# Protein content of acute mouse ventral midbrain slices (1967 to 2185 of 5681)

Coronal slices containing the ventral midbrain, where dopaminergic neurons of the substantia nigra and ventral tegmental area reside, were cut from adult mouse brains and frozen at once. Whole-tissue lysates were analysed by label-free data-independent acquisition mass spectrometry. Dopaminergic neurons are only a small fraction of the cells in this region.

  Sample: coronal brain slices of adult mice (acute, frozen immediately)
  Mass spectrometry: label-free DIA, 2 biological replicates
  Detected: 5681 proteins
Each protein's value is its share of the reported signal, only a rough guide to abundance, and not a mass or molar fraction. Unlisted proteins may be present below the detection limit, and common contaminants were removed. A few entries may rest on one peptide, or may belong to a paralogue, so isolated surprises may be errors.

gene name,protein id,abundance (ppm)
Hsdl1,Q8BTX9,63
Prkaca,P05132,63
Arpin,Q9D0A3,63
Shisa4,Q8CA71,63
Slc24a4,Q8CGQ8,63
Cenpv,Q9CXS4,63
Apeh,Q8R146,63
Mtfp1,Q9CRB8,63
Col4a1,P02463,63
Mmab,Q9D273,63
Cyp46a1,Q9WVK8,63
Tmem14c,Q9CQN6,63
Carmil2,Q3V3V9,63
Wipf3,P0C7L0,63
Pam,P97467,63
Stub1,Q9WUD1,63
Gpr151,Q7TSN6,63
Snrpa,Q62189,62
Gclm,O09172,62
Slc2a13,Q3UHK1,62
Mdp1,Q9D967,62
Hmgcs1,Q8JZK9,62
Mtdh,Q80WJ7,62
Gss,P51855,62
Ssbp1,Q9CYR0,62
Cspg4,Q8VHY0,62
Gorasp2,Q99JX3,62
Adsl,P54822,62
Chmp5,Q9D7S9,62
Cntfr,O88507,62
Crocc,Q8CJ40,62
Pitpnc1,Q8K4R4,62
Aplp2,Q06335,62
Brsk1,Q5RJI5,62
Snrpd2,P62317,62
Puf60,Q3UEB3,62
Mcam,Q8R2Y2,61
Fubp1,Q91WJ8,61
Aip,O08915,61
Sms,P97355,61
Sec13,Q9D1M0,61
Gaa,P70699,61
Mark3,Q03141,61
Tomm34,Q9CYG7,61
Acsl1,P41216,61
Stt3a,P46978,61
Rab3gap1,Q80UJ7,61
Ruvbl1,P60123,61
Nagk,Q9QZ08,61
Vma21,Q78T54,61
Mtap,Q9CQ65,61
Cdc23,Q8BGZ4,61
Psd3,Q2PFD7,61
Ptpra,P18052,61
Mtx2,O88441,61
Oxsr1,Q6P9R2,61
Litaf,Q9JLJ0,61
Ppp2cb,P62715,61
Micos10,Q7TNS2,60
Rgs20,Q9QZB1,60
Rpl28,P41105,60
Rab8a,P55258,60
Fbxl16,A2RT62,60
Agpat4,Q8K4X7,60
Nit1,Q8VDK1,60
Fbln5,Q9WVH9,60
Mylk,Q6PDN3,60
Tjp2,Q9Z0U1,60
Rab9a,Q9R0M6,60
Metap2,O08663,60
Chchd4,Q8VEA4,60
Lamtor5,Q9D1L9,60
Nudt2,P56380,60
Rabif,Q91X96,60
Comt,O88587,60
Nans,Q99J77,59
Gga1,Q8R0H9,59
Kyat3,Q71RI9,59
Aplp1,Q03157,59
Anxa3,O35639,59
Tom1,O88746,59
Wdr48,Q8BH57,59
Dpy30,Q99LT0,59
Plin3,Q9DBG5,59
Shroom2,A2ALU4,59
Eri3,Q8C460,59
Rps23,P62267,59
Braf,P28028,58
Plch2,A2AP18,58
Mgst1,Q91VS7,58
Enah,Q03173,58
U2af2,P26369,58
Snrpd3,P62320,58
Flnc,Q8VHX6,58
Slc30a9,Q5IRJ6,58
Tecpr1,Q80VP0,58
Gamt,O35969,58
Prxl2b,Q9DB60,58
Prmt8,Q6PAK3,58
Lin7b,O88951,58
Drg2,Q9QXB9,58
Hsd17b8,P50171,58
Akap7,O55074,57
Srgap3,Q812A2,57
Ly6e,Q64253,57
Sar1b,Q9CQC9,57
Ggct,Q9D7X8,57
Rwdd1,Q9CQK7,57
Nt5c2,Q3V1L4,57
Bcl2l13,P59017,57
Sgsm1,Q8BPQ7,57
Hspb1,P14602,57
Rsu1,Q01730,57
Tjp1,P39447,57
Mpc1,P63030,57
Rptor,Q8K4Q0,57
Wdr54,Q9R0D8,56
Arl6ip1,Q9JKW0,56
Agpat3,Q9D517,56
Rbx1,P62878,56
Plcxd3,Q8BLJ3,56
Scamp3,O35609,56
Amacr,P70473,56
Rab23,P35288,56
Cryzl2,Q3UNZ8,56
Ephx1,Q9D379,56
Pls1,Q3V0K9,56
Nbea,Q9EPN1,56
Chchd2,Q9D1L0,56
Kcnc2,Q14B80,56
Mras,O08989,56
Aldh3a2,P47740,56
Mrrf,Q9D6S7,56
Exoc8,Q6PGF7,56
Cav1,P49817,56
Ube3a,O08759,56
Gfm1,Q8K0D5,56
Rmdn3,Q3UJU9,56
Dtna,Q9D2N4,56
Plekhb1,Q9QYE9,56
Eif3g,Q9Z1D1,55
Arhgap44,Q5SSM3,55
Avl9,Q80U56,55
Rheb,Q921J2,55
Rras2,P62071,55
Emd,O08579,55
Tac1,P41539,55
Hnrnph2,P70333,55
Rpl29,P47915,55
Eif3e,P60229,55
Stx6,Q9JKK1,55
Creld1,Q91XD7,55
Lars1,Q8BMJ2,55
Abcb7,Q61102,55
Sft2d2,Q8VD57,55
Wnk1,P83741,55
Reep1,Q8BGH4,55
Actbl2,Q8BFZ3,54
Katnal1,Q8K0T4,54
Tmem109,Q3UBX0,54
Atl2,Q6PA06,54
Cd59a,O55186,54
Gng11,P61953,54
Setdb1,O88974,54
Sirt5,Q8K2C6,54
Gnai3,Q9DC51,54
Bag5,Q8CI32,54
Tmem163,Q8C996,54
Ccdc13,D3YV10,54
Ilf3,Q9Z1X4,54
Wipf2,Q6PEV3,54
Snrpg,P62309,54
Usp7,Q6A4J8,54
Rps15,P62843,53
Ubl4a,P21126,53
Rtcb,Q99LF4,53
Rnf214,Q8BFU3,53
Tars1,Q9D0R2,53
Larp1,Q6ZQ58,53
Acp2,P24638,53
Adam10,O35598,53
Tmem126a,Q9D8Y1,53
Dazap1,Q9JII5,53
Scamp4,Q9JKV5,53
Brsk2,Q69Z98,53
Tnpo1,Q8BFY9,53
Macrod2,Q3UYG8,53
Kifbp,Q6ZPU9,53
Alyref,O08583,53
Btf3l4,Q9CQH7,53
Abhd14b,Q8VCR7,53
Tph2,Q8CGV2,53
Osbpl1a,Q91XL9,53
Cep170b,Q80U49,53
Iah1,Q9DB29,52
Cfap36,Q8C6E0,52
Ppp2r5b,Q6PD28,52
Tra2b,P62996,52
Wdr13,Q91V09,52
Armc10,Q9D0L7,52
Pkia,P63248,52
Gpsm1,Q6IR34,52
Rab31,Q921E2,52
Pptc7,Q6NVE9,52
Tubal3,Q3UX10,52
Asl,Q91YI0,52
Dusp15,Q8R4V2,52
Rps29,P62274,52
Grcc10,O35127,52
Kcnip4,Q6PHZ8,52
Nudcd3,Q8R1N4,52
Mgll,O35678,52
Map2k6,P70236,52
Pcbd2,Q9CZL5,52
Rab4a,P56371,51
Timm50,Q9D880,51
Tm9sf3,Q9ET30,51
Kgd4,Q9CQX8,51
Iars1,Q8BU30,51